Title: Arabidopsis thaliana IPS2 (Inositol-3-phosphate synthase isozyme 2)

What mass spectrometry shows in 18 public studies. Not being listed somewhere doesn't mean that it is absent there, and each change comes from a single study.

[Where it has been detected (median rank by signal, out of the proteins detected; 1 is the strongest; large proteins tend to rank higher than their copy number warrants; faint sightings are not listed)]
• seed: no. 540 of 4600 (2 studies, 340 to 740)
• cultured cells: no. 500 of 3500 (1 study)
• dry seed: no. 660 of 2800 (1 study)
• leaf epidermis: no. 920 of 3700 (1 study)
• cell suspension culture: no. 1200 of 4800 (1 study)
• seedling: no. 1600 of 5800 (4 studies, 1500 to 2200)
• leaf epidermis (Arabidopsis thaliana with Fusarium graminearum): no. 1600 of 3600 (1 study)
• shoot: no. 2500 of 5200 (2 studies, 2200 to 2800)
• whole plant: no. 3700 of 5400 (2 studies, 2900 to 4500)

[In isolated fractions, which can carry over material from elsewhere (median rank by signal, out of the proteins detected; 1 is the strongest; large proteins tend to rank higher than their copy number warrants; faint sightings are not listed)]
• seed, monosomes: no. 660 of 6300 (1 study)
• seed, polysomes: no. 930 of 5300 (1 study)
• cell suspension culture, soluble fraction: no. 1800 of 6000 (1 study)

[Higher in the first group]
• 90 min twilight vs 0 min twilight in wild type, in rosettes of Arabidopsis thaliana Col-0 plants grown in 12 h light/12 h dark: 2.6x (n=4)
• heat acclimation (37 °C, 4.5 h) vs control 22 °C, rof1 rof2 double mutant, in rof1 rof2 double mutant Arabidopsis thaliana seedlings: quantified only in double heat (n=3)
• nitrogen starvation vs control with nitrogen, in atg5 knockout, in Arabidopsis thaliana plants: 6x (n=4)
• nitrogen starvation vs control with nitrogen, in atg7 knockout, in Arabidopsis thaliana plants: 5.8x (n=4)
• nitrogen starvation vs control with nitrogen, in atg8 nine-gene mutant, in Arabidopsis thaliana plants: 5.6x (n=4)

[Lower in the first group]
• YFP-AFP2 overexpression vs dwa1 dwa2 double mutant, both in dwa1 dwa2 background, in dry seeds of Arabidopsis thaliana: 1.7x (n=3)
• pNHP1 line vs wild type, in leaves of 28-day-old Arabidopsis thaliana plants: 3.2x (n=3)
• pNHP2 line vs wild type, in leaves of 28-day-old Arabidopsis thaliana plants: 3.9x (n=3)
• 26 h vs 6 h after imbibition, in seeds of Arabidopsis thaliana Col-0: 3.1x (n=3)
• light-grown vs dark-grown, in Arabidopsis thaliana cell suspension cultures: 1.6x (n=4)